Title: LOC100282772 (30S ribosomal protein S3_ chloroplastic) in Zea mays

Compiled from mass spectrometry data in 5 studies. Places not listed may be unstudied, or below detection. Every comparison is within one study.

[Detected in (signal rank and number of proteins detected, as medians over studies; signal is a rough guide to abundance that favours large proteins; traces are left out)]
root — no. 300 of 1600 (4 studies, 150 to 1000)
leaf — no. 340 of 1600 (2 studies, 250 to 430)

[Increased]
PEG osmotic stress vs control in tolerant line, in leaves of popcorn maize seedlings of the osmotic-tolerant inbred line 1824-2: 2.2-fold (n=3)
PEG osmotic stress vs control in sensitive line, in leaves of popcorn maize seedlings of the osmotic-sensitive inbred line 1877-3: 4.7-fold (n=3)

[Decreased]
live vs autoclaved Andropogon inoculum, both under ambient moisture, in roots of greenhouse-grown maize plants inoculated with Andropogon virginicus soil rhizobiota: 2.4-fold (n=3)